Title: LAMP1 Lysosome-associated membrane glycoprotein 1 in Bos taurus

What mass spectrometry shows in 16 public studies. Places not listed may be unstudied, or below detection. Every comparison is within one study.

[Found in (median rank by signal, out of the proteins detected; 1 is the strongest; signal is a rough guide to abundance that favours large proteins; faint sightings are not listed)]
  granulosa cells — no. 370 of 4100 (1 study)
  embryo — no. 320 of 1700 (1 study)
  8-12 cell embryo — no. 340 of 1600 (1 study)
  testis — no. 570 of 4400 (1 study)
  myoblasts — no. 610 of 4800 (1 study)
  4-6 cell embryo — no. 390 of 1600 (1 study)
  rumen wall — no. 250 of 560 (1 study)
  endometrial epithelial cells — no. 470 of 1700 (1 study)
  blastocyst — no. 540 of 2200 (2 studies, 450 to 630)
  kidney — no. 870 of 5200 (1 study)
  anterior pituitary — no. 780 of 3800 (1 study)
  cumulus cells — no. 820 of 2100 (1 study)
  sperm — no. 1400 of 2500 (1 study)
  submandibular gland — no. 2000 of 3100 (1 study)

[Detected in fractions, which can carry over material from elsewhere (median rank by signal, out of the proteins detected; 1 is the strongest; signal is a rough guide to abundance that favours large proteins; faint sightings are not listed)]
  rod outer segments, membranes — no. 560 of 2900 (1 study)
  heart, mitochondria — no. 940 of 3500 (1 study)

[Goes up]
  corpus luteum of German Fleckvieh dairy cows; estrous cycle day 8-12 vs day 5-7: 1.8-fold (n=8)
  primary bovine myoblast lines derived from skeletal muscle and expanded in culture; conventional differentiation medium vs undifferentiated myoblasts in myoblast medium: 4.9-fold (n=2)